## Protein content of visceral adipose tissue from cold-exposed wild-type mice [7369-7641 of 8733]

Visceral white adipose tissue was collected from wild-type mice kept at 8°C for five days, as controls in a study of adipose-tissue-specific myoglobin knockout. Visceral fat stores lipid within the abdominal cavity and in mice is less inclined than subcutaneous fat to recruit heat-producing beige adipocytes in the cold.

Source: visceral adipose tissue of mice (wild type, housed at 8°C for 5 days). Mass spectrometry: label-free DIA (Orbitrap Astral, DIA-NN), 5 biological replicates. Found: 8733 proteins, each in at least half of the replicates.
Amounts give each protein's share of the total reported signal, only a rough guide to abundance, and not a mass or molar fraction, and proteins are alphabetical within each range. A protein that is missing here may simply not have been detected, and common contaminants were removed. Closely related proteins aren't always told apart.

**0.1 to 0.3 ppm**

| gene | accession |
| --- | --- |
| Aatf | Q9JKX4 |
| Abraxas1 | Q8BPZ8 |
| Acot12 | Q9DBK0 |
| Adamts2 | Q8C9W3 |
| Adamtsl2 | Q7TSK7 |
| Adat1 | Q9JHI2 |
| Adck5 | Q80V03 |
| Aff1 | O88573 |
| Aggf1 | Q7TN31 |
| Agmat | A2AS89 |
| Als2cl | Q60I26 |
| Amn1 | B8JKV0 |
| Arhgap22 | Q8BL80 |
| Arid4a | F8VPQ2 |
| Arl2bp | Q9D385 |
| Asb6 | Q91ZU1 |
| Atf7 | Q8R0S1 |
| Atr | Q9JKK8 |
| Atxn1l | P0C7T6 |
| Atxn7l3b | Q3UD01 |
| B3galnt1 | Q920V1 |
| Bank1 | Q80VH0 |
| Bap1 | Q99PU7 |
| Baz1a | O88379 |
| Bbs7 | Q8K2G4 |
| Bcas1 | Q80YN3 |
| Bcl9l | Q67FY2 |
| Bmx | P97504 |
| C1qtnf5 | Q8K479 |
| Cables1 | Q9ESJ1 |
| Cadps | Q80TJ1 |
| Camkmt | Q3U2J5 |
| Camsap1 | A2AHC3 |
| Cap2 | Q9CYT6 |
| Capn15 | Q9JLG8 |
| Card11 | Q8CIS0 |
| Casp2 | P29594 |
| Casp4 | P70343 |
| Ccnd2 | P30280 |
| Ccr1 | P51675 |
| Cd79a | P11911 |
| Cdc27 | A2A6Q5 |
| Cdr2 | P97817 |
| Cep104 | Q80V31 |
| Cep76 | Q0VEJ0 |
| Chd1 | P40201 |
| Chrdl1 | Q920C1 |
| Churc1 | Q6DG52 |
| Clk3 | O35492 |
| Clock | O08785 |
| Clstn3 | Q99JH7 |
| Cmss1 | Q9CZT6 |
| Commd8 | Q9CZG3 |
| Cpe | Q00493 |
| Cpeb3 | Q7TN99 |
| Csgalnact2 | Q8C1F4 |
| Csnk1g2 | Q8BVP5 |
| Csrp3 | P50462 |
| Ctdspl2 | Q8BG15 |
| Cwf19l2 | Q8BG79 |
| Cxxc1 | Q9CWW7 |
| Cyp2c50 | Q91X77 |
| Cyp4f3 | Q99N16 |
| Ddx49 | Q4FZF3 |
| Ddx51 | Q6P9R1 |
| Dennd2b | Q924W7 |
| Depdc5 | P61460 |
| Dgcr8 | Q9EQM6 |
| Dmrt2 | Q8BG36 |
| Dnajc21 | E9Q8D0 |
| Dpysl4 | O35098 |
| E2f4 | Q8R0K9 |
| Eed | Q921E6 |
| Eef2kmt | Q3UZW7 |
| Elac1 | Q8VEB6 |
| Ercc1 | P07903 |
| Ercc6l | Q8BHK9 |
| Eri1 | Q7TMF2 |
| Etv6 | P97360 |
| F7 | P70375 |
| Fam185a | Q7TPD2 |
| Fam83a | Q8K2P2 |
| Fchsd2 | Q3USJ8 |
| Fez2 | Q6TYB5 |
| Fkbp14 | P59024 |
| Fnbp4 | Q6ZQ03 |
| Ftsj3 | Q9DBE9 |
| Furin | P23188 |
| Galnt4 | O08832 |
| Gca | Q8VC88 |
| Gcfc2 | Q8BKT3 |
| Gldc | Q91W43 |
| Gmeb1 | Q9JL60 |
| Gmeb2 | P58929 |
| Gnl3l | Q6PGG6 |
| Gpr155 | A2AWR3 |
| Gtf2h3 | Q8VD76 |
| Gtpbp3 | Q923K4 |
| Gtpbp6 | Q3U6U5 |
| Hgh1 | Q8C3I8 |
| Hsf1 | P38532 |
| Ido2 | Q8R0V5 |
| Ids | Q08890 |
| Ift25 | Q9D6H2 |
| Ift57 | Q8BXG3 |
| Ift70b | Q9CY00 |
| Ift74 | Q8BKE9 |
| Igsf3 | Q6ZQA6 |
| Iqce | Q6PCQ0 |
| Irag2 | Q60664 |
| Itpkc | Q7TS72 |
| Jmjd1c | Q69ZK6 |
| Kansl3 | A2RSY1 |
| Katnal1 | Q8K0T4 |
| Kctd5 | Q8VC57 |
| Kctd9 | Q80UN1 |
| Kel | Q9EQF2 |
| Klhl2 | Q8JZP3 |
| Klhl7 | Q8BUL5 |
| Lck | P06240 |
| Lgr4 | A2ARI4 |
| Lire1 | P11260 |
| Lix1l | Q8BQ89 |
| Lnx1 | O70263 |
| Lpcat2 | Q8BYI6 |
| Ltbp1 | Q8CG19 |
| Lvrn | Q2KHK3 |
| Maf1 | Q9D0U6 |
| Map4k1 | P70218 |
| Marchf6 | Q6ZQ89 |
| Max | P28574 |
| Med11 | Q9D8C6 |
| Med20 | Q9R0X0 |
| Med22 | Q62276 |
| Med30 | Q9CQI9 |
| Med4 | Q9CQA5 |
| Med6 | Q921D4 |
| Mlh1 | Q9JK91 |
| Mmp19 | Q9JHI0 |
| Morc4 | Q8BMD7 |
| Mphosph10 | Q810V0 |
| Mrm1 | Q99J25 |
| Msantd2 | Q6NZR2 |
| Nfrkb | Q6PIJ4 |
| Nfya | P23708 |
| Nhsl3 | A2A7S8 |
| Nipa1 | Q8BHK1 |
| Nktr | P30415 |
| Nle1 | Q8VEJ4 |
| Nphp3 | Q7TNH6 |
| Npm3 | Q9CPP0 |
| Nprl2 | Q9WUE4 |
| Nr1d1 | Q3UV55 |
| Nradd | Q8CJ26 |
| Osbpl10 | S4R1M9 |
| Osbpl6 | Q8BXR9 |
| Osgepl1 | Q6PEB4 |
| Otub2 | Q9CQX0 |
| Padi4 | Q9Z183 |
| Pak1 | O88643 |
| Pan2 | Q8BGF7 |
| Pcbp4 | P57724 |
| Pcolce2 | Q8R4W6 |
| Pde3a | Q9Z0X4 |
| Pdss2 | Q33DR3 |
| Pfkfb4 | Q6DTY7 |
| Pglyrp1 | O88593 |
| Phc2 | Q9QWH1 |
| Phf10 | Q9D8M7 |
| Phrf1 | A6H619 |
| Pias1 | O88907 |
| Pigb | Q9JJQ0 |
| Pigq | Q9QYT7 |
| Pigr | O70570 |
| Pja2 | Q80U04 |
| Pnpla3 | Q91WW7 |
| Polr1f | Q78WZ7 |
| Polr2d | Q9D7M8 |
| Pop4 | Q9CR08 |
| Prg4 | Q9JM99 |
| Prim2 | P33610 |
| Prkn | Q9WVS6 |
| Prr5l | A2AVJ5 |
| Prss23 | Q9D6X6 |
| Q5EBG8 | Q5EBG8 |
| Q9D937 | Q9D937 |
| Qpct | Q9CYK2 |
| Qtrt1 | Q9JMA2 |
| Rad9a | Q9Z0F6 |
| Rap1gap2 | Q5SVL6 |
| Rbm12b2 | Q66JV4 |
| Rbm19 | Q8R3C6 |
| Rbms3 | Q8BWL5 |
| Rccd1 | Q8BTU7 |
| Rcor1 | Q8CFE3 |
| Rdh16 | O54909 |
| Relb | Q04863 |
| Rere | Q80TZ9 |
| Rfx1 | P48377 |
| Rfx5 | Q9JL61 |
| Rgcc | Q9DBX1 |
| Rnf10 | Q3UIW5 |
| Rnf41 | Q8BH75 |
| Rprd1a | Q8VDS4 |
| Scarf1 | Q5ND28 |
| Scarf2 | P59222 |
| Sema6a | O35464 |
| Senp8 | Q9D2Z4 |
| Sergef | Q80YD6 |
| Shroom2 | A2ALU4 |
| Slc11a1 | P41251 |
| Slc12a6 | Q924N4 |
| Slc22a23 | Q3UHH2 |
| Slc22a4 | Q9Z306 |
| Slc2a6 | Q3UDF0 |
| Slc35a2 | Q9R0M8 |
| Smdt1 | Q9DB10 |
| Smg6 | P61406 |
| Snx29 | Q9D3S3 |
| Spen | Q62504 |
| Spred1 | Q924S8 |
| Srxn1 | Q9D975 |
| St3gal1 | P54751 |
| St3gal5 | O88829 |
| St3gal6 | Q8VIB3 |
| St7 | Q99M96 |
| Steep1 | Q8VDP2 |
| Stk26 | Q99JT2 |
| Suds3 | Q8BR65 |
| Taf7 | Q9R1C0 |
| Tank | P70347 |
| Tbp | P29037 |
| Tcp11l1 | Q8BTG3 |
| Tcp11l2 | Q8K1H7 |
| Tdo2 | P48776 |
| Tead3 | P70210 |
| Tent4b | Q68ED3 |
| Tgfbr1 | Q64729 |
| Tia1 | P52912 |
| Tifa | Q793I8 |
| Timm10b | Q9WV96 |
| Tm2d3 | Q8BJ83 |
| Tmem184b | Q8BG09 |
| Tmem59 | Q9QY73 |
| Tmub2 | Q3V209 |
| Tnfrsf1b | P25119 |
| Tox4 | Q8BU11 |
| Tprn | A2AI08 |
| Trerf1 | Q8BXJ2 |
| Trim26 | Q99PN3 |
| Trip13 | Q3UA06 |
| Trub2 | Q91WG3 |
| Tsr2 | Q8C8T8 |
| Tstd2 | Q3U269 |
| Ufsp1 | Q9CZP0 |
| Ulk3 | Q3U3Q1 |
| Usp32 | F8VPZ3 |
| Utp18 | Q5SSI6 |
| Uxs1 | Q91XL3 |
| Vps72 | Q62481 |
| Vrk3 | Q8K3G5 |
| Wdr54 | Q9R0D8 |
| Wdr62 | Q3U3T8 |
| Whamm | Q571B6 |
| Xrcc4 | Q924T3 |
| Zcrb1 | Q9CZ96 |
| Zfand3 | Q497H0 |
| Zfyve27 | Q3TXX3 |
| Zhx1 | P70121 |
| Zmym3 | Q9JLM4 |
| Zmynd11 | Q8R5C8 |
| Znf592 | Q8BHZ4 |
| Znf787 | Q8BIF9 |